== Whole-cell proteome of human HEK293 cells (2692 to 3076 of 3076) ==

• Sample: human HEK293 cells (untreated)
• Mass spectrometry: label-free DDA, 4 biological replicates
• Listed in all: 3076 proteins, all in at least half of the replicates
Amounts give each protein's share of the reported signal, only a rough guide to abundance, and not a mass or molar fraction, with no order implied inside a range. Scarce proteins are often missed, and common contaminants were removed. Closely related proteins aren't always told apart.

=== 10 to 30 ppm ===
AAK1 (AP2-associated protein kinase 1); AAMDC (Mth938 domain-containing protein); ACADVL (Very long-chain specific acyl-CoA dehydrogenase, mitochondrial); ACBD6 (Acyl-CoA-binding domain-containing protein 6); ADNP (Activity-dependent neuroprotector homeobox protein); AFG2A (ATPase family gene 2 protein homolog A); AGAP3 (Arf-GAP with GTPase, ANK repeat and PH domain-containing protein 3); ALDH16A1 (Aldehyde dehydrogenase family 16 member A1); ALDH6A1 (Methylmalonate-semialdehyde/malonate-semialdehyde dehydrogenase [acylating], mitochondrial); ALG6 (Dolichyl pyrophosphate Man9GlcNAc2 alpha-1,3-glucosyltransferase); ALKBH5 (RNA demethylase ALKBH5); ANK3 (Ankyrin-3); ANKLE2 (Ankyrin repeat and LEM domain-containing protein 2); AP1S1 (AP-1 complex subunit sigma-1A); ARK2N (Protein ARK2N); ARMCX3 (Armadillo repeat-containing X-linked protein 3); ARPIN (Arpin); AS3MT (Arsenite methyltransferase); ATG7 (Ubiquitin-like modifier-activating enzyme ATG7); ATP13A1 (Endoplasmic reticulum transmembrane helix translocase); ATP6V0A2 (V-type proton ATPase 116 kDa subunit a 2); ATXN7L3B (Ataxin-7-like protein 3B); AURKA (Aurora kinase A); AURKB (Aurora kinase B); BAG3 (BAG family molecular chaperone regulator 3); BCKDK (Branched-chain alpha-ketoacid dehydrogenase kinase); BOD1 (Biorientation of chromosomes in cell division protein 1); BPNT2 (Golgi-resident adenosine 3',5'-bisphosphate 3'-phosphatase).
BRCC3 (Lys-63-specific deubiquitinase BRCC36); BRD3 (Bromodomain-containing protein 3); BRD4 (Bromodomain-containing protein 4); BUB1B (Mitotic checkpoint serine/threonine-protein kinase BUB1 beta); C5orf22 (UPF0489 protein C5orf22); CAND2 (Cullin-associated NEDD8-dissociated protein 2); CASP6 (Caspase-6); CCDC85C (Coiled-coil domain-containing protein 85C); CCDC97 (Coiled-coil domain-containing protein 97); CD320 (CD320 antigen); CDC20 (Cell division cycle protein 20 homolog); CDCA8 (Borealin); CDKN2AIP (CDKN2A-interacting protein); CENPH (Centromere protein H); CEP55 (Centrosomal protein of 55 kDa); CHCHD1 (Small ribosomal subunit protein mS37); CHD1 (Chromodomain-helicase-DNA-binding protein 1); CHD1L (Chromodomain-helicase-DNA-binding protein 1-like); CHM (Rab proteins geranylgeranyltransferase component A 1); CHMP3 (Charged multivesicular body protein 3); CLCC1 (Chloride channel CLIC-like protein 1); CNOT11 (CCR4-NOT transcription complex subunit 11); CNOT2 (CCR4-NOT transcription complex subunit 2); CNOT4 (CCR4-NOT transcription complex subunit 4); COG2 (Conserved oligomeric Golgi complex subunit 2); CPPED1 (Serine/threonine-protein phosphatase CPPED1); CUSTOS (Protein CUSTOS); CUTC (Copper homeostasis protein cutC homolog).
CXADR (Coxsackievirus and adenovirus receptor); DBT (Lipoamide acyltransferase component of branched-chain alpha-keto acid dehydrogenase complex, mitochondrial); DCAF13 (DDB1- and CUL4-associated factor 13); DCAKD (Dephospho-CoA kinase domain-containing protein); DCTD (Deoxycytidylate deaminase); DCTN6 (Dynactin subunit 6); DDX28 (Probable ATP-dependent RNA helicase DDX28); DHODH (Dihydroorotate dehydrogenase (quinone), mitochondrial); DLG1 (Disks large homolog 1); DMAP1 (DNA methyltransferase 1-associated protein 1); DNAJC10 (DnaJ homolog subfamily C member 10); DNAJC13 (DnaJ homolog subfamily C member 13); EBNA1BP2 (Probable rRNA-processing protein EBP2); ECD (Protein ecdysoneless homolog); EDC3 (Enhancer of mRNA-decapping protein 3); EIF2B4 (Translation initiation factor eIF2B subunit delta); EIF2D (Eukaryotic translation initiation factor 2D); ELP3 (Elongator complex protein 3); EMC6 (ER membrane protein complex subunit 6); ERCC6L (DNA excision repair protein ERCC-6-like); EXD2 (Exonuclease 3'-5' domain-containing protein 2); EXOC1 (Exocyst complex component 1); EXOC8 (Exocyst complex component 8); EZH2 (Histone-lysine N-methyltransferase EZH2); F11R (Junctional adhesion molecule A); FAHD2A/FAHD2B (Oxaloacetate tautomerase FAHD2A, mitochondrial); FAM107B (Protein FAM107B); FAM114A2 (Protein FAM114A2).
FAM91A1 (Protein FAM91A1); FAR1 (Fatty acyl-CoA reductase 1); FASTKD2 (FAST kinase domain-containing protein 2, mitochondrial); FKBP15 (FK506-binding protein 15); FNDC3A (Fibronectin type-III domain-containing protein 3A); GAK (Cyclin-G-associated kinase); GBE1 (1,4-alpha-glucan-branching enzyme); GCC2 (GRIP and coiled-coil domain-containing protein 2); GCLC (Glutamate--cysteine ligase catalytic subunit); GMDS (GDP-mannose 4,6 dehydratase); GMPR2 (GMP reductase 2); GNA11 (Guanine nucleotide-binding protein subunit alpha-11); GNAI1 (Guanine nucleotide-binding protein G(i) subunit alpha-1); GOLGA2 (Golgin subfamily A member 2); GOLGA5 (Golgin subfamily A member 5); GOPC (Golgi-associated PDZ and coiled-coil motif-containing protein); GOSR2 (Golgi SNAP receptor complex member 2); GPATCH4 (G patch domain-containing protein 4); GPN3 (GPN-loop GTPase 3); GPR180 (Integral membrane protein GPR180); GRIPAP1 (GRIP1-associated protein 1); GSR (Glutathione reductase, mitochondrial); GTF2E2 (Transcription initiation factor IIE subunit beta); GTPBP10 (GTP-binding protein 10); GTPBP4 (GTP-binding protein 4); HARS2 (Histidine--tRNA ligase, mitochondrial); HAUS4 (HAUS augmin-like complex subunit 4); HDAC8 (Histone deacetylase 8).
HLA-A (HLA class I histocompatibility antigen, A alpha chain); HLA-B (HLA class I histocompatibility antigen, B alpha chain); HMCES (Abasic site processing protein HMCES); HMGN3 (High mobility group nucleosome-binding domain-containing protein 3); HMMR (Hyaluronan mediated motility receptor); HNRNPLL (Heterogeneous nuclear ribonucleoprotein L-like); HPF1 (Histone PARylation factor 1); HS2ST1 (Heparan sulfate 2-O-sulfotransferase 1); IDH3B (Isocitrate dehydrogenase [NAD] subunit beta, mitochondrial); IFRD2 (Interferon-related developmental regulator 2); INA (Alpha-internexin); IRF2BPL (Probable E3 ubiquitin-protein ligase IRF2BPL); ISCU (Iron-sulfur cluster assembly enzyme ISCU); IVD (Isovaleryl-CoA dehydrogenase, mitochondrial); KATNA1 (Katanin p60 ATPase-containing subunit A1); KCTD5 (BTB/POZ domain-containing protein KCTD5); KIDINS220 (Kinase D-interacting substrate of 220 kDa); KIF13B (Kinesin-like protein KIF13B); KIF1B (Kinesin-like protein KIF1B); KIF22 (Kinesin-like protein KIF22); KIFC1 (Kinesin-like protein KIFC1); KLHDC4 (Kelch domain-containing protein 4); KNTC1 (Kinetochore-associated protein 1); KRI1 (Protein KRI1 homolog); LAMC1 (Laminin subunit gamma-1); LAMTOR2 (Ragulator complex protein LAMTOR2); LANCL1 (Glutathione S-transferase LANCL1); LCMT1 (Leucine carboxyl methyltransferase 1).
LEMD3 (Inner nuclear membrane protein Man1); LPCAT3 (Lysophospholipid acyltransferase 5); LYPLA2 (Acyl-protein thioesterase 2); MACROD1 (ADP-ribose glycohydrolase MACROD1); MACROH2A1 (Core histone macro-H2A.1); MAEA (E3 ubiquitin-protein transferase MAEA); MAP2K4 (Dual specificity mitogen-activated protein kinase kinase 4); MAPKAPK3/MAPKAPK2 (MAP kinase-activated protein kinase 3); MBNL1 (Muscleblind-like protein 1); MDN1 (Midasin); MEAK7 (MTOR-associated protein MEAK7); MED16 (Mediator of RNA polymerase II transcription subunit 16); MED20 (Mediator of RNA polymerase II transcription subunit 20); MEMO1 (Protein MEMO1); MEPCE (7SK snRNA methylphosphate capping enzyme); MFN2 (Mitofusin-2); MINPP1 (Multiple inositol polyphosphate phosphatase 1); MOCS2 (Molybdopterin synthase catalytic subunit); MPP1 (55 kDa erythrocyte membrane protein); MRPL34 (Large ribosomal subunit protein bL34m); MRPL45 (Large ribosomal subunit protein mL45); MRPL48 (Large ribosomal subunit protein mL48); MRPL58 (Large ribosomal subunit protein mL62); MRPL9 (Large ribosomal subunit protein bL9m); MTERF3 (Transcription termination factor 3, mitochondrial); MTPAP (Poly(A) RNA polymerase, mitochondrial); MVK (Mevalonate kinase); MYO1B (Unconventional myosin-Ib).
NAA30 (N-alpha-acetyltransferase 30); NACC1/NACC2 (Nucleus accumbens-associated protein 1); NAPG (Gamma-soluble NSF attachment protein); NCAPD3 (Condensin-2 complex subunit D3); NCKIPSD (NCK-interacting protein with SH3 domain); NCSTN (Nicastrin); NEPRO (Nucleolus and neural progenitor protein); NISCH (Nischarin); NME7 (Nucleoside diphosphate kinase homolog 7); NOA1 (Nitric oxide-associated protein 1); NOTCH2 (Neurogenic locus notch homolog protein 2); NSA2 (Ribosome biogenesis protein NSA2 homolog); NSUN5/NSUN5P2 (28S rRNA (cytosine-C(5))-methyltransferase); NUB1 (NEDD8 ultimate buster 1); NUDT3 (Diphosphoinositol polyphosphate phosphohydrolase 1); NVL (Nuclear valosin-containing protein-like); OCRL (Inositol polyphosphate 5-phosphatase OCRL); PAAF1 (Proteasomal ATPase-associated factor 1); PACSIN3 (Protein kinase C and casein kinase substrate in neurons protein 3); PAK1 (Serine/threonine-protein kinase PAK 1); PANK4 (4'-phosphopantetheine phosphatase); PAXBP1 (PAX3- and PAX7-binding protein 1); PC (Pyruvate carboxylase, mitochondrial); PCF11 (Pre-mRNA cleavage complex 2 protein Pcf11); PCK2 (Phosphoenolpyruvate carboxykinase [GTP], mitochondrial); PCYT2 (Ethanolamine-phosphate cytidylyltransferase); PDCD2 (Programmed cell death protein 2); PDCL (Phosducin-like protein).
PHF10 (PHD finger protein 10); PIGS (GPI-anchor transamidase component PIGS); PIK3R4 (Phosphoinositide 3-kinase regulatory subunit 4); PIP4K2B (Phosphatidylinositol 5-phosphate 4-kinase type-2 beta); PIP4P1 (Type 1 phosphatidylinositol 4,5-bisphosphate 4-phosphatase); PIPSL (Putative PIP5K1A and PSMD4-like protein); PITHD1 (PITH domain-containing protein 1); PJA2 (E3 ubiquitin-protein ligase Praja-2); PKMYT1 (Membrane-associated tyrosine- and threonine-specific cdc2-inhibitory kinase); PLA2G4A (Cytosolic phospholipase A2); PMF1 (Polyamine-modulated factor 1); POLR2G (DNA-directed RNA polymerase II subunit RPB7); POLR3A (DNA-directed RNA polymerase III subunit RPC1); POLR3K (DNA-directed RNA polymerase III subunit RPC10); PRKAA1 (5'-AMP-activated protein kinase catalytic subunit alpha-1); PRKAR2B (cAMP-dependent protein kinase type II-beta regulatory subunit); PTBP3 (Polypyrimidine tract-binding protein 3); QTRT2 (Queuine tRNA-ribosyltransferase accessory subunit 2); RAB24 (Ras-related protein Rab-24); RAB32 (Ras-related protein Rab-32); RABEP1 (Rab GTPase-binding effector protein 1); RABEPK (Rab9 effector protein with kelch motifs); RABGGTA (Geranylgeranyl transferase type-2 subunit alpha); RABL3 (Rab-like protein 3); RABL6 (Rab-like protein 6); RANBP9 (Ran-binding protein 9); RB1 (Retinoblastoma-associated protein); RBBP9 (Serine hydrolase RBBP9).
RBM19 (Probable RNA-binding protein 19); RBM33 (RNA-binding protein 33); RBM34 (RNA-binding protein 34); RGS10 (Regulator of G-protein signaling 10); RINT1 (RAD50-interacting protein 1); RIOK2 (Serine/threonine-protein kinase RIO2); RNF14 (E3 ubiquitin-protein ligase RNF14); RNMT (mRNA cap guanine-N(7) methyltransferase); ROCK1 (Rho-associated protein kinase 1); RPRD2 (Regulation of nuclear pre-mRNA domain-containing protein 2); SASS6 (Spindle assembly abnormal protein 6 homolog); SBNO1 (Protein strawberry notch homolog 1); SCAF1 (Splicing factor, arginine/serine-rich 19); SCAF8 (SR-related and CTD-associated factor 8); SCRN3 (Secernin-3); SDE2 (Splicing regulator SDE2); SENP3 (Sentrin-specific protease 3); SERPINB1 (Leukocyte elastase inhibitor); SESN2 (Sestrin-2); SHTN1 (Shootin-1); SIRT1 (NAD-dependent protein deacetylase sirtuin-1); SKIC3 (Superkiller complex protein 3); SLC29A1 (Equilibrative nucleoside transporter 1); SLC38A2 (Sodium-coupled neutral amino acid symporter 2); SLC39A10 (Zinc transporter ZIP10); SMPD4 (Sphingomyelin phosphodiesterase 4); SMYD5 (Protein-lysine N-trimethyltransferase SMYD5); SNAP23 (Synaptosomal-associated protein 23).
SNTB2 (Beta-2-syntrophin); SPTBN2 (Spectrin beta chain, non-erythrocytic 2); SQLE (Squalene monooxygenase); SRC (Proto-oncogene tyrosine-protein kinase Src); SRSF12/SRSF10 (Serine/arginine-rich splicing factor 12); STARD7 (StAR-related lipid transfer protein 7, mitochondrial); STK24 (Serine/threonine-protein kinase 24); STRBP (Spermatid perinuclear RNA-binding protein); STRIP1 (Striatin-interacting protein 1); STRN3 (Striatin-3); STX4 (Syntaxin-4); SUDS3 (Sin3 histone deacetylase corepressor complex component SDS3); SUZ12 (Polycomb protein SUZ12); SWAP70 (Switch-associated protein 70); TCEAL4/TCEAL2 (Transcription elongation factor A protein-like 4); TCF25 (Ribosome quality control complex subunit TCF25); TERF2 (Telomeric repeat-binding factor 2); TIMELESS (Protein timeless homolog); TLE3 (Transducin-like enhancer protein 3); TMED7 (Transmembrane emp24 domain-containing protein 7); TMEM214 (Transmembrane protein 214); TMF1 (TATA element modulatory factor); TOLLIP (Toll-interacting protein); TOM1L1 (TOM1-like protein 1); TOPBP1 (DNA topoisomerase 2-binding protein 1); TP53BP2 (Apoptosis-stimulating of p53 protein 2); TRAFD1 (TRAF-type zinc finger domain-containing protein 1); TRAPPC2L (Trafficking protein particle complex subunit 2-like protein).
TRIR (Telomerase RNA component interacting RNase); TRMT5 (tRNA (guanine(37)-N(1))-methyltransferase); TSC22D1 (TSC22 domain family protein 1); TSPYL1 (Testis-specific Y-encoded-like protein 1); TTC38 (Tetratricopeptide repeat protein 38); TTC5 (Tetratricopeptide repeat protein 5); TTK (Dual specificity protein kinase TTK); TUBB4A (Tubulin beta-4A chain); TXNDC9 (Thioredoxin domain-containing protein 9); UBAC2 (Ubiquitin-associated domain-containing protein 2); UBE2H (Ubiquitin-conjugating enzyme E2 H); UBE2Q1 (Ubiquitin-conjugating enzyme E2 Q1); UFSP2 (Ufm1-specific protease 2); UPF2 (Regulator of nonsense transcripts 2); USP11 (Ubiquitin carboxyl-terminal hydrolase 11); UTRN (Utrophin); VPS36 (Vacuolar protein-sorting-associated protein 36); VPS37B (Vacuolar protein sorting-associated protein 37B); VPS4A (Vacuolar protein sorting-associated protein 4A); VPS53 (Vacuolar protein sorting-associated protein 53 homolog); WARS2 (Tryptophan--tRNA ligase, mitochondrial); WASL (Actin nucleation-promoting factor WASL); WDR11 (WD repeat-containing protein 11); WDR41 (WD repeat-containing protein 41); WDR75 (WD repeat-containing protein 75); WIZ (Protein Wiz); WRNIP1 (ATPase WRNIP1); YJU2 (Splicing factor YJU2).
YTHDC2 (3'-5' RNA helicase YTHDC2); ZC3HC1 (Zinc finger C3HC-type protein 1); ZFYVE16 (Zinc finger FYVE domain-containing protein 16); ZNF281 (Zinc finger protein 281); ZNF512 (Zinc finger protein 512); ZNF703 (Zinc finger protein 703).

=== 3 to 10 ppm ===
AKAP8 (A-kinase anchor protein 8); ANAPC5 (Anaphase-promoting complex subunit 5); ANKZF1 (tRNA endonuclease ANKZF1); ARAF (Serine/threonine-protein kinase A-Raf); ATP2C1 (Calcium-transporting ATPase type 2C member 1); BAG5 (BAG family molecular chaperone regulator 5); BCL10 (B-cell lymphoma/leukemia 10); CASP3 (Caspase-3); CDC45 (Cell division control protein 45 homolog); CHTF18 (Chromosome transmission fidelity protein 18 homolog); CLASP1 (CLIP-associating protein 1); COMMD3 (COMM domain-containing protein 3); DDAH2 (Putative hydrolase DDAH2); DDX24 (ATP-dependent RNA helicase DDX24); DHX38 (Pre-mRNA-splicing factor ATP-dependent RNA helicase PRP16); DIP2B (Disco-interacting protein 2 homolog B); DNAAF10 (Dynein axonemal assembly factor 10); DNAJC1 (DnaJ homolog subfamily C member 1); DOCK7 (Dedicator of cytokinesis protein 7); EIF4G3 (Eukaryotic translation initiation factor 4 gamma 3); ESS2 (Splicing factor ESS-2 homolog); GIT1 (ARF GTPase-activating protein GIT1); HLTF (Helicase-like transcription factor); IAH1 (Isoamyl acetate-hydrolyzing esterase 1 homolog).
IKBKG (NF-kappa-B essential modulator); INTS7 (Integrator complex subunit 7); KEAP1 (Kelch-like ECH-associated protein 1); KIF15 (Kinesin-like protein KIF15); KIF21A (Kinesin-like protein KIF21A); KLC4 (Kinesin light chain 4); KNOP1 (Lysine-rich nucleolar protein 1); MAP3K7 (Mitogen-activated protein kinase kinase kinase 7); MED23 (Mediator of RNA polymerase II transcription subunit 23); MID1 (E3 ubiquitin-protein ligase Midline-1); MTF2 (Metal-response element-binding transcription factor 2); NDC80 (Kinetochore protein NDC80 homolog); NFKB1 (Nuclear factor NF-kappa-B p105 subunit); NOM1 (Nucleolar MIF4G domain-containing protein 1); NUDT12 (NAD-capped RNA hydrolase NUDT12); ORC3 (Origin recognition complex subunit 3); P4HA2 (Prolyl 4-hydroxylase subunit alpha-2); PARVB (Beta-parvin); PLBD2 (Putative phospholipase B-like 2); PPP3R1 (Calcineurin subunit B type 1); PTPN2 (Tyrosine-protein phosphatase non-receptor type 2); RABGAP1 (Rab GTPase-activating protein 1); RABIF (Guanine nucleotide exchange factor MSS4); RALGAPB (Ral GTPase-activating protein subunit beta).
RBM28 (RNA-binding protein 28); RCC1L (RCC1-like G exchanging factor-like protein); REPIN1 (DNA-binding protein REPIN1); RRS1 (Ribosome biogenesis regulatory protein homolog); SELENBP1 (Methanethiol oxidase); SETD1A (Histone-lysine N-methyltransferase SETD1A); SFT2D3 (Vesicle transport protein SFT2C); SH3BGRL2 (SH3 domain-binding glutamic acid-rich-like protein 2); SIRT5 (NAD-dependent protein deacylase sirtuin-5, mitochondrial); SLC6A15 (Sodium-dependent neutral amino acid transporter B(0)AT2); SLMAP (Sarcolemmal membrane-associated protein); SMG7 (Nonsense-mediated mRNA decay factor SMG7); TMEM106B (Transmembrane protein 106B); TRMT6 (tRNA (adenine(58)-N(1))-methyltransferase non-catalytic subunit TRM6); UBE4B (Ubiquitin conjugation factor E4 B); USP28 (Ubiquitin carboxyl-terminal hydrolase 28); UTP15 (U3 small nucleolar RNA-associated protein 15 homolog); VPS33A (Vacuolar protein sorting-associated protein 33A); WAC (WW domain-containing adapter protein with coiled-coil); WDR43 (WD repeat-containing protein 43); ZFAND5 (AN1-type zinc finger protein 5); ZNF280C (Zinc finger protein 280C); ZNF622 (Cytoplasmic 60S subunit biogenesis factor ZNF622).